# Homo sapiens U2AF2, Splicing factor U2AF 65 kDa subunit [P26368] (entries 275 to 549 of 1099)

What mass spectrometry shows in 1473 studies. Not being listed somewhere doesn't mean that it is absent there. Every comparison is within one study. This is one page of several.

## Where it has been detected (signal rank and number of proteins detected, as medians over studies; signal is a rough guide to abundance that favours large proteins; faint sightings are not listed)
PC-3 cells  #580 of 5800 (10 studies, middle half 460 to 690)
NCI-H1975 cells  #570 of 5500 (2 studies, 480 to 650)
peripheral blood leukocytes  #490 of 4100 (1 study)
LM2 cells  #660 of 7400 (1 study)
NCI-H2030 cells  #580 of 5600 (2 studies, 520 to 630)
SGBS preadipocytes  #390 of 2600 (1 study)
cancer cell lines  #640 of 6900 (2 studies, 630 to 660)
ALL-SIL cells  #440 of 3300 (1 study)
CuFi-5 cells  #470 of 3700 (1 study)
iPSC-derived astrocytes (Homo sapiens with JC polyomavirus)  #680 of 7600 (1 study)
stem cell-derived cerebral organoids  #580 of 5600 (1 study)
LS174T cells  #530 of 4700 (2 studies, 430 to 640)
A549 cells  #610 of 6200 (31 studies, middle half 490 to 790)
WM-266-4 cells  #390 of 2500 (1 study)
stem cell-derived islets  #530 of 4700 (1 study)
THP-1 cells  #520 of 4400 (19 studies, middle half 320 to 670)
MOLT-4 cells  #590 of 5600 (2 studies, 460 to 710)
22Rv1 cells  #560 of 5100 (9 studies, middle half 510 to 620)
LGG275 astrocytoma cells  #570 of 5300 (1 study)
breast  #600 of 5900 (3 studies, 540 to 740)
JeKo-1 cells  #590 of 5500 (1 study)
CD3+ T cells  #440 of 3100 (1 study)
SK-N-SH cells  #460 of 3300 (1 study)
SiHa cells (Homo sapiens with Human papillomavirus type 16)  #500 of 3900 (1 study)
CD8+ T cell clones  #430 of 2800 (1 study)
LS1034 cells  #710 of 7900 (1 study)
glioblastoma cells  #570 of 5000 (6 studies, 280 to 730)
MDA-MB-468 cells  #600 of 5600 (5 studies, 380 to 730)
SK-N-SH cells (Homo sapiens with Japanese encephalitis virus)  #450 of 3200 (1 study)
pericytes  #650 of 6500 (1 study)
CD8+ CAR-T cells  #640 of 6400 (1 study)
GSC456 glioblastoma stem cells  #670 of 7000 (1 study)
PANC-1 and stellate cell co-culture  #380 of 2200 (1 study)
bone marrow  #500 of 3800 (2 studies, 370 to 630)
A549 cells (Homo sapiens with Human adenovirus C serotype 5)  #600 of 5600 (1 study)
dermal microvascular endothelial cells  #660 of 6700 (2 studies, 270 to 1000)
GAMG cells  #680 of 7000 (2 studies)
A1847 cells  #540 of 4400 (1 study)
PNT1A cells  #590 of 5300 (1 study)
lung microvascular endothelial cells  #550 of 4600 (1 study)
BT-20 cells  #630 of 6000 (2 studies, 430 to 840)
T47D cells  #530 of 4300 (8 studies, middle half 380 to 780)
A431 cells  #640 of 6200 (4 studies, 440 to 770)
RH36 cells  #540 of 4300 (1 study)
MCF10A cells  #550 of 4500 (10 studies, middle half 480 to 580)
DKFZ-BT40 cells  #620 of 5600 (1 study)
DKFZ-BT66 cells  #620 of 5700 (1 study)
SKOV3-IP1 cells  #650 of 6300 (1 study)
SKM-1 cells  #640 of 6000 (1 study)
T2 cells  #570 of 4700 (1 study)
HUVEC-CS cells  #640 of 5900 (1 study)
HPAF-II cells  #520 of 3800 (2 studies, 460 to 580)
Panc 10.05 cells  #620 of 5500 (1 study)
CCRF-CEM cells  #510 of 3600 (1 study)
vertebra  #640 of 5700 (1 study)
LOUCY cells  #510 of 3600 (1 study)
brain endothelial cells  #780 of 8500 (1 study)
proximal tubular epithelial cells  #680 of 6400 (1 study)
Huh7 cells (Homo sapiens with Dengue virus)  #360 of 1800 (1 study)
air-liquid interface bronchial epithelial cultures (Homo sapiens with Rhinovirus C)  #380 of 1900 (1 study)
Huh7 cells (Homo sapiens with MERS coronavirus)  #710 of 6900 (1 study)
cardiac organoids  #620 of 5200 (2 studies, 620 to 630)
HFE cells  #350 of 1700 (1 study)
HBLAK cells  #420 of 2400 (1 study)
T cells  #530 of 3700 (7 studies, 390 to 970)
SCaBER cells  #640 of 5400 (1 study)
SNU-387 cells  #690 of 6300 (2 studies, 680 to 710)
OCI-Ly1 cells  #780 of 7900 (1 study)
placental villi (Homo sapiens with Zika virus)  #500 of 3200 (1 study)
A549 cells (Homo sapiens with Severe acute respiratory syndrome coronavirus 2)  #560 of 4100 (4 studies, 320 to 1000)
astrocytes (Homo sapiens with Human immunodeficiency virus 1 with Severe acute respiratory syndrome coronavirus 2)  #650 of 5600 (1 study)
blastocyst  #660 of 5800 (1 study)
naive pluripotent stem cells  #570 of 4300 (1 study)
BT40 cells  #600 of 4600 (1 study)
pancreatic ductal adenocarcinoma cells  #330 of 1400 (1 study)
BE(2)-C cells  #650 of 5400 (2 studies, 590 to 710)
Caki-1 cells  #460 of 2800 (2 studies, 330 to 600)
low-density neutrophils  #500 of 3200 (1 study)
osteosarcoma cells  #740 of 7100 (1 study)
frontal lobe  #480 of 3000 (1 study)
epidermis of skin equivalent  #540 of 3700 (1 study)
Huh7 cells (Homo sapiens with Zika virus)  #380 of 1800 (1 study)
pancreatic neuroendocrine neoplasm  #740 of 7000 (1 study)
pheochromocytoma cells  #540 of 3600 (1 study)
DLD-1 cells  #550 of 3800 (9 studies, middle half 410 to 760)
iPSC-derived podocytes  #520 of 3400 (1 study)
ovarian carcinoma  #600 of 4400 (1 study)
N/TERT keratinocytes  #620 of 4700 (1 study)
AC16 cells (Homo sapiens with Severe acute respiratory syndrome coronavirus 2)  #600 of 4400 (1 study)
BT12 cells  #440 of 2400 (1 study)
umbilical vein endothelial cells  #580 of 4100 (6 studies, 410 to 640)
MKN cells  #430 of 2200 (1 study)
SK-N-SH cells (Homo sapiens with Severe acute respiratory syndrome coronavirus 2)  #620 of 4600 (1 study)
neuroepithelial stem cells  #520 of 3200 (1 study)
HSMM-C3 cells  #590 of 4100 (1 study)
NIH:OVCAR-3 cells  #640 of 4900 (1 study)
HT-1080 cells  #650 of 5000 (5 studies, 350 to 810)
dental pulp stem cells  #610 of 4400 (1 study)
pelvis  #680 of 5400 (1 study)
KURAMOCHI cells  #660 of 5100 (1 study)
iPSC-derived neural cells  #840 of 8300 (1 study)
organotypic epidermis  #760 of 6700 (1 study)
SK-BR-3 cells  #690 of 5600 (3 studies, 610 to 790)
HSC-6 cells  #530 of 3200 (1 study)
143B cells  #630 of 4500 (1 study)
VM-Cub-1 cells  #460 of 2400 (1 study)
embryo  #320 of 1200 (1 study)
exocrine pancreas  #710 of 5800 (2 studies, 670 to 750)
placental villi  #530 of 3200 (1 study)
intermediate monocytes  #600 of 4100 (1 study)
SeAx cells  #550 of 3500 (1 study)
RD cells (Homo sapiens with Enterovirus A71)  #480 of 2600 (1 study)
SUIT-2.028 cells  #390 of 1700 (1 study)
U-87 MG cells  #680 of 5200 (4 studies, 410 to 1100)
TT cells  #850 of 8100 (1 study)
cortical neurons  #440 of 2200 (1 study)
MRC-5 cells  #650 of 4700 (2 studies, 260 to 1000)
HEK293T cells (Homo sapiens with Human immunodeficiency virus 2)  #270 of 820 (1 study)
limbal epithelial stem cells  #610 of 4100 (1 study)
T24 cells  #630 of 4400 (4 studies, 460 to 900)
choroid plexus organoids  #760 of 6300 (1 study)
MDA-MB-231 cells  #620 of 4100 (40 studies, middle half 460 to 730)
pelvis bone marrow  #710 of 5500 (1 study)
tumor  #760 of 6200 (1 study)
OVSAHO cells  #680 of 5000 (1 study)
kidney endothelial cells  #890 of 8500 (1 study)
NCI-H23 cells  #710 of 5400 (2 studies, 580 to 850)
SCC-25 cells  #550 of 3300 (1 study)
colorectal tumor  #620 of 4000 (5 studies, 560 to 1100)
lung endothelial cells  #890 of 8500 (1 study)
PEER cells  #560 of 3400 (1 study)
HD-MB03 cells  #640 of 4300 (2 studies, 340 to 940)
HBEC3-KT cells  #660 of 4600 (1 study)
iPSC-derived neuronal cells  #860 of 7600 (1 study)
KGN cells  #630 of 4100 (3 studies, 430 to 650)
dermal lymphatic endothelial cells  #670 of 4600 (1 study)
giant cell tumor of bone cells  #820 of 7000 (1 study)
Expi293F cells  #580 of 3400 (1 study)
BJ-5ta cells  #790 of 6400 (1 study)
BEAS-2B cells  #500 of 2500 (3 studies, 460 to 860)
A549 cells (Homo sapiens with Simian adenovirus Y25 with Severe acute respiratory syndrome coronavirus 2)  #790 of 6400 (1 study)
ovarian tumor  #850 of 7300 (3 studies, 670 to 900)
peripheral blood mononuclear cells  #760 of 5900 (5 studies, 410 to 1000)
MEL202 R625G-DEG cells  #880 of 7900 (1 study)
astrocytes (Homo sapiens with Severe acute respiratory syndrome coronavirus 2)  #740 of 5600 (1 study)
RPE1 cells  #550 of 3000 (5 studies, 470 to 860)
bone marrow mesenchymal progenitor cells  #590 of 3500 (1 study)
HSB-2 cells  #580 of 3300 (1 study)
epidermal keratinocytes  #540 of 2900 (3 studies, 360 to 1000)
HFF-1 cells  #690 of 4700 (4 studies, 540 to 1100)
OSU-CLL cells  #290 of 840 (1 study)
fibroblasts (Homo sapiens with human cytomegalovirus)  #820 of 6600 (1 study)
cancer-associated fibroblasts  #820 of 6700 (2 studies, 320 to 1300)
SK-N-BE(2) cells  #810 of 6600 (2 studies, 460 to 1200)
pancreatic cancer cells  #800 of 6300 (3 studies, 490 to 950)
iPSC-derived midbrain dopaminergic neurons  #830 of 6800 (2 studies, 680 to 980)
jejunal enteroids  #830 of 6700 (1 study)
endothelial colony forming cells  #920 of 8300 (1 study)
liver endothelial cells  #940 of 8400 (1 study)
endometrium  #640 of 4000 (1 study)
NCI-H1650 cells  #590 of 3300 (1 study)
Caco-2 cells  #690 of 4500 (7 studies, 280 to 2000)
granulosa cells  #650 of 4000 (4 studies, 550 to 860)
NUGC cells  #490 of 2200 (1 study)
U251 cells  #760 of 5400 (3 studies, 580 to 1600)
craniopharyngioma  #620 of 3600 (1 study)
neural stem cell spheroids  #530 of 2600 (1 study)
IMR-90 cells  #900 of 7500 (1 study)
intestinal epithelial cell monolayers  #770 of 5500 (1 study)
RCC4 cells  #830 of 6300 (1 study)
bone marrow leukemic blasts  #490 of 2200 (1 study)
aortic smooth muscle cells  #760 of 5300 (1 study)
bile duct  #710 of 4600 (1 study)
coronary artery endothelial cells  #660 of 3900 (4 studies, 470 to 920)
HCC827 cells  #710 of 4500 (2 studies, 440 to 980)
SK-N-BE(2)-C cells  #720 of 4700 (1 study)
Huh7 cells (Homo sapiens with SARS coronavirus)  #850 of 6500 (1 study)
pericytes (Homo sapiens with Human immunodeficiency virus 1 with Severe acute respiratory syndrome coronavirus 2)  #850 of 6500 (1 study)
MOLT-16 cells  #610 of 3400 (1 study)
ARPE-19 cells  #860 of 6600 (2 studies, 570 to 1100)
melanoma  #910 of 7300 (3 studies, 590 to 1400)
HK-2 cells (Homo sapiens with Severe acute respiratory syndrome coronavirus 2)  #700 of 4300 (1 study)
cardiac endothelial cells  #980 of 8400 (1 study)
ERα-CALUX cells  #730 of 4700 (1 study)
blood outgrowth endothelial cells  #980 of 8300 (1 study)
dermal fibroblasts  #780 of 5300 (10 studies, middle half 540 to 1000)
intracellular in epithelial cells (Pseudomonas aeruginosa with Homo sapiens)  #700 of 4200 (1 study)
trophoblast stem cells  #780 of 5200 (2 studies, 670 to 890)
H1944 cells  #560 of 2700 (1 study)
monocyte-derived mature dendritic cells  #680 of 3900 (1 study)
NCI-H1568 cells  #920 of 7200 (1 study)
MDA-MB-435 cells  #490 of 2000 (1 study)
SW1710 cells  #550 of 2500 (1 study)
epithelial cells  #590 of 2900 (1 study)
CD8+ T cells  #530 of 2400 (4 studies, 440 to 940)
CHLA-266 cells  #580 of 2700 (1 study)
mature monocyte-derived dendritic cells  #680 of 3800 (1 study)
pericytes (Homo sapiens with Severe acute respiratory syndrome coronavirus 2)  #890 of 6500 (1 study)
MO3.13 cells  #480 of 1800 (4 studies, 260 to 590)
pancreatic cancer cell lines  #660 of 3500 (1 study)
CD4+CCR6+ T cells  #780 of 5000 (1 study)
H1688 cells  #520 of 2200 (1 study)
TEX cells  #910 of 6800 (1 study)
MD55A3 cells  #980 of 7700 (1 study)
BPH1 cells  #440 of 1600 (1 study)
Huh7 cells (Homo sapiens with Poliovirus)  #470 of 1800 (1 study)
THP-1 cells (Homo sapiens with Mycobacterium marinum)  #620 of 3100 (1 study)
SW480 and SW620 cells  #680 of 3700 (1 study)
C1R cells  #530 of 2200 (1 study)
HPAC cells  #550 of 2400 (3 studies, 170 to 610)
HFF-1 cells (Homo sapiens with Monkeypox virus)  #620 of 3000 (1 study)
meibomian gland carcinoma cells  #690 of 3800 (1 study)
olfactory neuroepithelial cells  #610 of 2900 (1 study)
iPSC-derived midbrain progenitor cells  #920 of 6700 (1 study)
H4 neuroglioma cells  #660 of 3500 (1 study)
iPSC-derived cardiomyocytes  #770 of 4600 (8 studies, middle half 400 to 960)
aortic endothelial cells  #890 of 6100 (2 studies)
HFF-1 cells (Homo sapiens with Human betaherpesvirus 5)  #810 of 5100 (1 study)
SCC61 cells  #660 of 3300 (1 study)
embryoid bodies  #970 of 7200 (1 study)
pancreatic duct-like organoids  #820 of 5200 (2 studies, 590 to 1100)
SUIT-2 cells  #550 of 2300 (2 studies, 510 to 590)
SK-HEP-1 cells  #690 of 3600 (1 study)
naive B cells  #660 of 3300 (2 studies, 560 to 750)
THP-1 macrophages  #730 of 4000 (10 studies, middle half 510 to 880)
LNCaP-abl cells  #500 of 1900 (1 study)
spleen  #660 of 3200 (1 study)
Capan-2 cells  #570 of 2400 (3 studies, 500 to 640)
trophectoderm stem cells  #630 of 3000 (1 study)
HPDE cells  #580 of 2500 (1 study)
ACH-3P cells  #590 of 2600 (1 study)
head and neck squamous cell carcinoma tumor  #1100 of 9200 (1 study)
lymphoblastoid cells  #700 of 3600 (2 studies, 420 to 970)
hepatic stellate cells  #930 of 6400 (1 study)
OKF6/TERT1 cells  #750 of 4100 (1 study)
monocyte-derived mature dendritic cells (Homo sapiens with Human alphaherpesvirus 1)  #730 of 3900 (1 study)
SK-OV-3 cells  #680 of 3400 (6 studies, 340 to 1800)
JSQ-3 cells  #670 of 3300 (1 study)
thyroid gland  #750 of 4100 (2 studies, 680 to 820)
stem cell-derived cardiomyocyte aggregates  #740 of 4000 (1 study)
circulating osteoprogenitor cells  #630 of 2900 (1 study)
blood neutrophils  #690 of 3500 (10 studies, middle half 560 to 830)
differentiated neurons  #670 of 3200 (1 study)
microglia  #1000 of 7200 (1 study)
colon organoids  #680 of 3300 (3 studies, 350 to 870)
H1792 cells  #640 of 2900 (1 study)
liver metastasis  #990 of 7000 (1 study)
jejunal enterocytes  #940 of 6200 (1 study)
tumor-associated macrophages  #810 of 4700 (2 studies, 330 to 1300)
iPSC-derived microglia  #830 of 4800 (4 studies, 660 to 1300)
articular chondrocytes  #1000 of 7200 (1 study)
retinal pigment epithelium  #1000 of 7100 (1 study)
iPSC-derived cortical neurons  #890 of 5500 (2 studies, 320 to 1500)
gingival crevicular fluid (Homo sapiens with microbial community)  #600 of 2500 (1 study)
LN-229 cells  #540 of 2000 (2 studies, 390 to 680)
HFFF-TERT fibroblasts  #1000 of 6900 (2 studies, 620 to 1400)
skin fibroblasts  #770 of 4100 (9 studies, middle half 650 to 930)
monocytes  #650 of 2900 (4 studies, 450 to 870)
HFFF-TERT fibroblasts (Homo sapiens with Vaccinia virus)  #1000 of 6900 (2 studies, 650 to 1400)
BT-549 cells  #940 of 5900 (4 studies, 430 to 1400)
H226 cells  #680 of 3100 (1 study)
NCH82 cells  #620 of 2600 (1 study)
CFPAC-1 cells  #570 of 2200 (2 studies, 520 to 620)
92-1 cells  #660 of 2900 (1 study)
NLF cells  #740 of 3600 (1 study)
gastric tumor tissue immune cells  #500 of 1600 (1 study)
ACHN cells  #720 of 3400 (1 study)
iPSC-derived cardioids  #840 of 4600 (1 study)
SNU-C5 cells (Homo sapiens with Escherichia coli)  #1200 of 9100 (1 study)
amniotic fluid cells  #640 of 2700 (1 study)
MRC-5 cells (Homo sapiens with Simian adenovirus Y25 with Severe acute respiratory syndrome coronavirus 2)  #960 of 5900 (1 study)
luminal progenitor cells  #950 of 5800 (1 study)
podocytes  #640 of 2700 (2 studies, 470 to 820)
HaCaT cells  #620 of 2500 (9 studies, middle half 360 to 660)
intestinal organoid monolayers (Homo sapiens with microbial community)  #1000 of 6300 (1 study)